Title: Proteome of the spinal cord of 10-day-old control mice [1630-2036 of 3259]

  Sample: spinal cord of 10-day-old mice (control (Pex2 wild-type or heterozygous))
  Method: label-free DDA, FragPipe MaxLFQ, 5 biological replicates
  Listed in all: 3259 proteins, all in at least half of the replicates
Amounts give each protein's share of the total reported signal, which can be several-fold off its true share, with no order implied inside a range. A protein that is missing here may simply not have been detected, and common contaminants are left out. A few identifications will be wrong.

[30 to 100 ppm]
  Abhd10, Palmitoyl-protein thioesterase ABHD10, mitochondrial
  Abhd16a, Phosphatidylserine lipase ABHD16A
  Ablim1, Actin-binding LIM protein 1
  Ablim2, Actin-binding LIM protein 2
  Acbd5, Acyl-CoA-binding domain-containing protein 5
  Acot9, Acyl-coenzyme A thioesterase 9, mitochondrial
  Actn1, Alpha-actinin-1
  Actr10, Actin-related protein 10
  Ado, 2-aminoethanethiol dioxygenase
  Adrm1, Proteasomal ubiquitin receptor ADRM1
  Afg3l2, Mitochondrial inner membrane m-AAA protease component AFG3L2
  Afm, Afamin
  Agpat1, 1-acyl-sn-glycerol-3-phosphate acyltransferase alpha
  Ak2, Adenylate kinase 2, mitochondrial
  Aldh18a1, Delta-1-pyrroline-5-carboxylate synthase
  Amt, Aminomethyltransferase, mitochondrial
  Ano8, Anoctamin-8
  Anp32e, Acidic leucine-rich nuclear phosphoprotein 32 family member E
  Ap1s2, AP-1 complex subunit sigma-2
  Apex1, DNA repair nuclease/redox regulator APEX1
  Appl1, DCC-interacting protein 13-alpha
  Araf, Serine/threonine-protein kinase A-Raf
  Arfgap2, ADP-ribosylation factor GTPase-activating protein 2
  Arhgap35, Rho GTPase-activating protein 35
  Arhgef7, Rho guanine nucleotide exchange factor 7
  Arrb1, Beta-arrestin-1
  Arxes1, Adipocyte-related X-chromosome expressed sequence 1
  Asph, Aspartyl/asparaginyl beta-hydroxylase
  Atad3a, ATPase family AAA domain-containing protein 3A
  Atat1, Alpha-tubulin N-acetyltransferase 1
  Atp6v0d1, V-type proton ATPase subunit d 1
  Atxn10, Ataxin-10
  Bag6, Large proline-rich protein BAG6
  Bckdha, 2-oxoisovalerate dehydrogenase subunit alpha, mitochondrial
  Bpnt2, Golgi-resident adenosine 3',5'-bisphosphate 3'-phosphatase
  Brox, BRO1 domain-containing protein BROX
  Brsk1, Serine/threonine-protein kinase BRSK1
  Brsk2, Serine/threonine-protein kinase BRSK2
  Bub3, Mitotic checkpoint protein BUB3
  Ca1, Carbonic anhydrase 1
  Ca3, Carbonic anhydrase 3
  Cacna2d2, Voltage-dependent calcium channel subunit alpha-2/delta-2
  Camk1d, Calcium/calmodulin-dependent protein kinase type 1D
  Capn5, Calpain-5
  Cars1, Cysteine--tRNA ligase, cytoplasmic
  Cbln1, Cerebellin-1
  Cbr4, 3-oxoacyl-[acyl-carrier-protein] reductase
  Cbx1, Chromobox protein homolog 1
  Cbx5, Chromobox protein homolog 5
  Ccdc6, Coiled-coil domain-containing protein 6
  Ccdc92, Coiled-coil domain-containing protein 92
  Cd2bp2, CD2 antigen cytoplasmic tail-binding protein 2
  Chmp5, Charged multivesicular body protein 5
  Chtop, Chromatin target of PRMT1 protein
  Cit, Citron Rho-interacting kinase
  Clint1, Clathrin interactor 1
  Clvs1, Clavesin-1
  Cnpy3, Protein canopy homolog 3
  Cntnap2, Contactin-associated protein-like 2
  Coasy, Bifunctional coenzyme A synthase
  Col1a2, Collagen alpha-2(I) chain
  Cops3, COP9 signalosome complex subunit 3
  Cops6, COP9 signalosome complex subunit 6
  Cops7a, COP9 signalosome complex subunit 7a
  Cox6a1, Cytochrome c oxidase subunit 6A1, mitochondrial
  Cpne2, Copine-2
  Cpox, Oxygen-dependent coproporphyrinogen-III oxidase, mitochondrial
  Cpt1a, Carnitine O-palmitoyltransferase 1, liver isoform
  Crtac1, Cartilage acidic protein 1
  Csk, Tyrosine-protein kinase CSK
  Csnk1d, Casein kinase I isoform delta
  Ctnna1, Catenin alpha-1
  Ctnnd2, Catenin delta-2
  Ctps1, CTP synthase 1
  Cul1, Cullin-1
  Cul2, Cullin-2
  Cyp46a1, Cholesterol 24-hydroxylase
  Cyria, CYFIP-related Rac1 interactor A
  Dap3, Small ribosomal subunit protein mS29
  Dcx, Neuronal migration protein doublecortin
  Ddx19a, ATP-dependent RNA helicase DDX19A
  Degs1, Sphingolipid delta(4)-desaturase DES1
  Dek, Protein DEK
  Dip2b, Disco-interacting protein 2 homolog B
  Dlg1, Disks large homolog 1
  Dlg4, Disks large homolog 4
  Dmtn, Dematin
  Dnaja3, DnaJ homolog subfamily A member 3, mitochondrial
  Dnajb2, DnaJ homolog subfamily B member 2
  Dnmt3a, DNA (cytosine-5)-methyltransferase 3A
  Echdc1, Ethylmalonyl-CoA decarboxylase
  Ecpas, Proteasome adapter and scaffold protein ECM29
  Edf1, Endothelial differentiation-related factor 1
  Eftud2, 116 kDa U5 small nuclear ribonucleoprotein component
  Eif1, Eukaryotic translation initiation factor 1
  Eif1ax, Eukaryotic translation initiation factor 1A, X-chromosomal
  Eif2b2, Translation initiation factor eIF2B subunit beta
  Eif3f, Eukaryotic translation initiation factor 3 subunit F
  Eif4g3, Eukaryotic translation initiation factor 4 gamma 3
  Elob, Elongin-B
  Eloc, Elongin-C
  Elp1, Elongator complex protein 1
  Emc3, ER membrane protein complex subunit 3
  Emc4, ER membrane protein complex subunit 4
  Emc7, Endoplasmic reticulum membrane protein complex subunit 7
  Epn1, Epsin-1
  Eps15l1, Epidermal growth factor receptor substrate 15-like 1
  Ergic1, Endoplasmic reticulum-Golgi intermediate compartment protein 1
  Ermp1, Endoplasmic reticulum metallopeptidase 1
  Esyt1, Extended synaptotagmin-1
  Evl, Ena/VASP-like protein
  Extl2, Exostosin-like 2
  Ezr, Ezrin
  Faf2, FAS-associated factor 2
  Fahd2a, Oxaloacetate tautomerase Fahd2a, mitochondrial
  Fam98a, Protein FAM98A
  Fgf1, Fibroblast growth factor 1
  Fgf12, Fibroblast growth factor 12
  Flna, Filamin-A
  Fnbp1, Formin-binding protein 1
  Fnta, Protein farnesyltransferase/geranylgeranyltransferase type-1 subunit alpha
  Fth1, Ferritin heavy chain
  Fxr1, RNA-binding protein FXR1
  Gabra3, Gamma-aminobutyric acid receptor subunit alpha-3
  Gart, Trifunctional purine biosynthetic protein adenosine-3
  Gcdh, Glutaryl-CoA dehydrogenase, mitochondrial
  Gcsh, Glycine cleavage system H protein, mitochondrial
  Gde1, Glycerophosphodiester phosphodiesterase 1
  Gfpt1, Glutamine--fructose-6-phosphate aminotransferase [isomerizing] 1
  Ggt7, Glutathione hydrolase 7
  Gipc1, PDZ domain-containing protein GIPC1
  Git1, ARF GTPase-activating protein GIT1
  Gja1, Gap junction alpha-1 protein
  Glg1, Golgi apparatus protein 1
  Gltp, Glycolipid transfer protein
  Gmppb, Mannose-1-phosphate guanylyltransferase catalytic subunit beta
  Gmpr, GMP reductase 1
  Gna13, Guanine nucleotide-binding protein subunit alpha-13
  Gnb4, Guanine nucleotide-binding protein subunit beta-4
  Gnl1, Guanine nucleotide-binding protein-like 1
  Gorasp2, Golgi reassembly-stacking protein 2
  Gpc1, Glypican-1
  Gpt2, Alanine aminotransferase 2
  Grin1, Glutamate receptor ionotropic, NMDA 1
  Grk2, Beta-adrenergic receptor kinase 1
  Hapln1, Hyaluronan and proteoglycan link protein 1
  Hapln4, Hyaluronan and proteoglycan link protein 4
  Hdgfl2, Hepatoma-derived growth factor-related protein 2
  Hip1, Huntingtin-interacting protein 1
  Hnrnph2, Heterogeneous nuclear ribonucleoprotein H2
  Hook3, Protein Hook homolog 3
  Hsd17b7, 3-keto-steroid reductase/17-beta-hydroxysteroid dehydrogenase 7
  Hsdl1, Inactive hydroxysteroid dehydrogenase-like protein 1
  Hspa1b, Heat shock 70 kDa protein 1B
  Hspb1, Heat shock protein beta-1
  Huwe1, E3 ubiquitin-protein ligase HUWE1
  Iars2, Isoleucine--tRNA ligase, mitochondrial
  Igbp1, Immunoglobulin-binding protein 1
  Igkc, Immunoglobulin kappa constant
  Impdh2, Inosine-5'-monophosphate dehydrogenase 2
  Inpp4a, Inositol polyphosphate-4-phosphatase type I A
  Ipo9, Importin-9
  Ist1, IST1 homolog
  Isyna1, Inositol-3-phosphate synthase 1
  Itih3, Inter-alpha-trypsin inhibitor heavy chain H3
  Itih4, Inter alpha-trypsin inhibitor, heavy chain 4
  Itsn1, Intersectin-1
  Jpt1, Jupiter microtubule associated homolog 1
  Kiaa0513, Uncharacterized protein KIAA0513
  Kifbp, KIF-binding protein
  Kpna3, Importin subunit alpha-4
  Lamtor3, Ragulator complex protein LAMTOR3
  Lcp1, Plastin-2
  Lman2, Vesicular integral-membrane protein VIP36
  Lrrc47, Leucine-rich repeat-containing protein 47
  Lrrc4b, Leucine-rich repeat-containing protein 4B
  Lsm6, U6 snRNA-associated Sm-like protein LSm6
  Lsm8, U6 snRNA-associated Sm-like protein LSm8
  Ly6h, Lymphocyte antigen 6H
  Lzic, Protein LZIC
  Lztfl1, Leucine zipper transcription factor-like protein 1
  Madd, MAP kinase-activating death domain protein
  Map2k2, Dual specificity mitogen-activated protein kinase kinase 2
  Map7d1, MAP7 domain-containing protein 1
  Map7d2, MAP7 domain-containing protein 2
  Mapk8ip3, C-Jun-amino-terminal kinase-interacting protein 3
  Marchf5, E3 ubiquitin-protein ligase MARCHF5
  Mark2, Serine/threonine-protein kinase MARK2
  Mark3, MAP/microtubule affinity-regulating kinase 3
  Mars1, Methionine--tRNA ligase, cytoplasmic
  Mccc2, Methylcrotonoyl-CoA carboxylase beta chain, mitochondrial
  Mcrip1, Mapk-regulated corepressor-interacting protein 1
  Mcts2, Malignant T-cell-amplified sequence 2
  Me2, NAD-dependent malic enzyme, mitochondrial
  Me3, NADP-dependent malic enzyme, mitochondrial
  Mecp2, Methyl-CpG-binding protein 2
  Mest, Mesoderm-specific transcript protein
  Mgst1, Microsomal glutathione S-transferase 1
  Micu3, Calcium uptake protein 3, mitochondrial
  Mlf2, Myeloid leukemia factor 2
  Mmut, Methylmalonyl-CoA mutase, mitochondrial
  Mon2, Protein MON2 homolog
  Mpp2, MAGUK p55 subfamily member 2
  Mrps34, Small ribosomal subunit protein mS34
  Msmo1, Methylsterol monooxygenase 1
  Mta1, Metastasis-associated protein MTA1
  Mta2, Metastasis-associated protein MTA2
  Mthfd1l, Monofunctional C1-tetrahydrofolate synthase, mitochondrial
  Mtor, Serine/threonine-protein kinase mTOR
  Muc2, Mucin-2
  Mvk, Mevalonate kinase
  Naa15, N-alpha-acetyltransferase 15, NatA auxiliary subunit
  Nae1, NEDD8-activating enzyme E1 regulatory subunit
  Naxe, NAD(P)H-hydrate epimerase
  Ncln, BOS complex subunit NCLN
  Ncoa5, Nuclear receptor coactivator 5
  Ncs1, Neuronal calcium sensor 1
  Ncstn, Nicastrin
  Necap2, Adaptin ear-binding coat-associated protein 2
  Nf1, Neurofibromin
  Nme3, Nucleoside diphosphate kinase 3
  Nmral1, NmrA-like family domain-containing protein 1
  Nmt1, Glycylpeptide N-tetradecanoyltransferase 1
  Nomo1, BOS complex subunit NOMO1
  Nop56, Nucleolar protein 56
  Nploc4, Nuclear protein localization protein 4 homolog
  Nrbp2, Nuclear receptor-binding protein 2
  Nrdc, Nardilysin
  Nrxn2, Neurexin-2
  Nt5dc3, 5'-nucleotidase domain-containing protein 3
  Nudt10, Diphosphoinositol polyphosphate phosphohydrolase 3-alpha
  Nudt5, ADP-sugar pyrophosphatase
  Numbl, Numb-like protein
  Ogt, UDP-N-acetylglucosamine--peptide N-acetylglucosaminyltransferase 110 kDa subunit
  Olfm1, Noelin
  Ostf1, Osteoclast-stimulating factor 1
  Otud7b, OTU domain-containing protein 7B
  Pabpn1, Polyadenylate-binding protein 2
  Pacsin2, Protein kinase C and casein kinase substrate in neurons protein 2
  Pafah1b3, Platelet-activating factor acetylhydrolase IB subunit alpha1
  Paip1, Polyadenylate-binding protein-interacting protein 1
  Parp1, Poly [ADP-ribose] polymerase 1
  Pclo, Protein piccolo
  Pcyox1l, Prenylcysteine oxidase 1-like
  Pcyt1a, Choline-phosphate cytidylyltransferase A
  Pde2a, cGMP-dependent 3',5'-cyclic phosphodiesterase
  Pepd, Xaa-Pro dipeptidase
  Pfas, Phosphoribosylformylglycinamidine synthase
  Pfdn6, Prefoldin subunit 6
  Pigs, GPI-anchor transamidase component PIGS
  Pip4k2a, Phosphatidylinositol 5-phosphate 4-kinase type-2 alpha
  Pip5k1c, Phosphatidylinositol 4-phosphate 5-kinase type-1 gamma
  Pithd1, PITH domain-containing protein 1
  Pitpnc1, Cytoplasmic phosphatidylinositol transfer protein 1
  Pitpnm1, Membrane-associated phosphatidylinositol transfer protein 1
  Plcb1, 1-phosphatidylinositol 4,5-bisphosphate phosphodiesterase beta-1
  Plg, Plasminogen
  Plppr3, Phospholipid phosphatase-related protein type 3
  Pnpt1, Polyribonucleotide nucleotidyltransferase 1, mitochondrial
  Ppa2, Inorganic pyrophosphatase 2, mitochondrial
  Ppfia2, Liprin-alpha-2
  Ppif, Peptidyl-prolyl cis-trans isomerase F, mitochondrial
  Ppp1r2, Protein phosphatase inhibitor 2
  Ppp1r21, Protein phosphatase 1 regulatory subunit 21
  Prdx4, Peroxiredoxin-4
  Prkca, Protein kinase C alpha type
  Prkcd, Protein kinase C delta type
  Prkra, Interferon-inducible double-stranded RNA-dependent protein kinase activator A
  Prpf8, Pre-mRNA-processing-splicing factor 8
  Prpsap2, Phosphoribosyl pyrophosphate synthase-associated protein 2
  Prrt2, Proline-rich transmembrane protein 2
  Prune1, Exopolyphosphatase PRUNE1
  Prx, Periaxin
  Prxl2b, Prostamide/prostaglandin F synthase
  Psmd8, 26S proteasome non-ATPase regulatory subunit 8
  Psmd9, 26S proteasome non-ATPase regulatory subunit 9
  Psmg1, Proteasome assembly chaperone 1
  Ptbp1, Polypyrimidine tract-binding protein 1
  Ptgds, Prostaglandin-H2 D-isomerase
  Ptges2, Prostaglandin E synthase 2
  Ptpn11, Tyrosine-protein phosphatase non-receptor type 11
  Ptpn5, Tyrosine-protein phosphatase non-receptor type 5
  Ptprd, Receptor-type tyrosine-protein phosphatase delta
  Ptprs, Receptor-type tyrosine-protein phosphatase S
  Ptrh2, Peptidyl-tRNA hydrolase 2, mitochondrial
  Purg, Purine-rich element-binding protein gamma
  Rab33b, Ras-related protein Rab-33B
  Rab3b, Ras-related protein Rab-3B
  Rab8a, Ras-related protein Rab-8A
  Rabggta, Geranylgeranyl transferase type-2 subunit alpha
  Rae1, mRNA export factor
  Raly, RNA-binding protein Raly
  Rangap1, Ran GTPase-activating protein 1
  Rbm14, RNA-binding protein 14
  Rcn1, Reticulocalbin-1
  Relch, RAB11-binding protein RELCH
  Rer1, Protein RER1
  Rgs7, Regulator of G-protein signaling 7
  Rheb, GTP-binding protein Rheb
  Rims1, Regulating synaptic membrane exocytosis protein 1
  Rmdn3, Regulator of microtubule dynamics protein 3
  Rnps1, RNA-binding protein with serine-rich domain 1
  Rraga, Ras-related GTP-binding protein A
  Rsu1, Ras suppressor protein 1
  RtcA, RNA 3'-terminal phosphate cyclase
  RTRAF, RNA transcription, translation and transport factor protein
  Sae1, SUMO-activating enzyme subunit 1
  Safb, Scaffold attachment factor B1
  Sbds, Ribosome maturation protein SBDS
  Sbf1, Myotubularin-related protein 5
  Scai, Protein SCAI
  Scarb2, Lysosome membrane protein 2
  Scd2, Stearoyl-CoA desaturase 2
  Scfd1, Sec1 family domain-containing protein 1
  Scg2, Secretogranin-2
  Scn2a, Sodium channel protein type 2 subunit alpha
  Scyl2, SCY1-like protein 2
  Sec14l2, SEC14-like protein 2
  Sec23ip, SEC23-interacting protein
  Serpinc1, Antithrombin-III
  Sf3a1, Splicing factor 3A subunit 1
  Sgpl1, Sphingosine-1-phosphate lyase 1
  Shmt2, Serine hydroxymethyltransferase, mitochondrial
  Shroom2, Protein Shroom2
  Sigmar1, Sigma non-opioid intracellular receptor 1
  Sik3, Serine/threonine-protein kinase SIK3
  Skt, Sickle tail protein
  Slc25a20, Mitochondrial carnitine/acylcarnitine carrier protein
  Slc27a1, Long-chain fatty acid transport protein 1
  Slc39a7, Zinc transporter SLC39A7
  Slc44a1, Choline transporter-like protein 1
  Slc6a17, Sodium-dependent neutral amino acid transporter SLC6A17
  Slirp, SRA stem-loop-interacting RNA-binding protein, mitochondrial
  Smap2, Stromal membrane-associated protein 2
  Snrnp200, U5 small nuclear ribonucleoprotein 200 kDa helicase
  Snrpa1, U2 small nuclear ribonucleoprotein A'
  Snrpg, Small nuclear ribonucleoprotein G
  Snx1, Sorting nexin-1
  Snx4, Sorting nexin-4
  Snx5, Sorting nexin-5
  Snx6, Sorting nexin-6
  Sparc, SPARC
  Spcs2, Signal peptidase complex subunit 2
  Spr, Sepiapterin reductase
  Src, Proto-oncogene tyrosine-protein kinase Src
  Srgap2, SLIT-ROBO Rho GTPase-activating protein 2
  Sri, Sorcin
  Srp68, Signal recognition particle subunit SRP68
  Srprb, Signal recognition particle receptor subunit beta
  Srrm2, Serine/arginine repetitive matrix protein 2
  Stk24, Serine/threonine-protein kinase 24
  Stmn3, Stathmin-3
  Strn, Striatin
  Stxbp5, Syntaxin-binding protein 5
  Stxbp6, Syntaxin-binding protein 6
  Suclg2, Succinate--CoA ligase [GDP-forming] subunit beta, mitochondrial
  Sult4a1, Sulfotransferase 4A1
  Tbc1d15, TBC1 domain family member 15
  Tbc1d24, TBC1 domain family member 24
  Tbca, Tubulin-specific chaperone A
  Tbce, Tubulin-specific chaperone E
  Tenm4, Teneurin-4
  Tfam, Transcription factor A, mitochondrial
  Timm23, Mitochondrial import inner membrane translocase subunit Tim23
  Timm44, Mitochondrial import inner membrane translocase subunit TIM44
  Tiprl, TIP41-like protein
  Tjp1, Tight junction protein 1
  Tm9sf2, Transmembrane 9 superfamily member 2
  Tmco1, Calcium load-activated calcium channel
  Tmed4, Transmembrane emp24 domain-containing protein 4
  Tmem11, Transmembrane protein 11, mitochondrial
  Tmx1, Thioredoxin-related transmembrane protein 1
  Tmx3, Protein disulfide-isomerase TMX3
  Tnik, Traf2 and NCK-interacting protein kinase
  Tnpo1, Transportin-1
  Tollip, Toll-interacting protein
  Tom1l2, TOM1-like protein 2
  Top1, DNA topoisomerase 1
  Top2b, DNA topoisomerase 2-beta
  Tpm4, Tropomyosin alpha-4 chain
  Tpr, Nucleoprotein TPR
  Tprg1l, Tumor protein p63-regulated gene 1-like protein
  Traf3, TNF receptor-associated factor 3
  Trappc3, Trafficking protein particle complex subunit 3
  Trnt1, CCA tRNA nucleotidyltransferase 1, mitochondrial
  Tsnax, Translin-associated protein X
  Ttll12, Tubulin--tyrosine ligase-like protein 12
  Tusc3, Dolichyl-diphosphooligosaccharide--protein glycosyltransferase subunit TUSC3
  Twf2, Twinfilin-2
  Txndc12, Thioredoxin domain-containing protein 12
  Uba3, NEDD8-activating enzyme E1 catalytic subunit
  Ube2j1, Ubiquitin-conjugating enzyme E2 J1
  Ube3a, Ubiquitin-protein ligase E3A
  Ubr4, E3 ubiquitin-protein ligase UBR4
  Ufc1, Ubiquitin-fold modifier-conjugating enzyme 1
  Ufl1, E3 UFM1-protein ligase 1
  Ufm1, Ubiquitin-fold modifier 1
  Uggt1, UDP-glucose:glycoprotein glucosyltransferase 1
  Unc13a, Protein unc-13 homolog A
  Usp7, Ubiquitin carboxyl-terminal hydrolase 7
  Vta1, Vacuolar protein sorting-associated protein VTA1 homolog
  Wasf1, Actin-binding protein WASF1
  Wdfy1, WD repeat and FYVE domain-containing protein 1
  Wdr47, WD repeat-containing protein 47
  Ybx3, Y-box-binding protein 3
  Ythdf1, YTH domain-containing family protein 1
  Zmpste24, CAAX prenyl protease 1 homolog